RAB8A (RAB8A, member RAS oncogene family) in Equus caballus [A0A5F5PWW0]

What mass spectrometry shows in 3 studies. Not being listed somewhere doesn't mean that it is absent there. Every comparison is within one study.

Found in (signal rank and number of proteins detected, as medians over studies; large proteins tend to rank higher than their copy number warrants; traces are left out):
• common digital extensor tendon	rank 260 of 3800 (1 study)
• superficial digital flexor tendon	rank 300 of 4600 (1 study)
• deep digital flexor tendon	rank 280 of 3900 (1 study)
• articular cartilage	rank 380 of 3000 (1 study)
• right atrium	rank 2100 of 4800 (1 study)
• right ventricle	rank 2300 of 4600 (1 study)
• left atrium	rank 2500 of 4500 (1 study)
• left ventricle	rank 2500 of 4500 (1 study)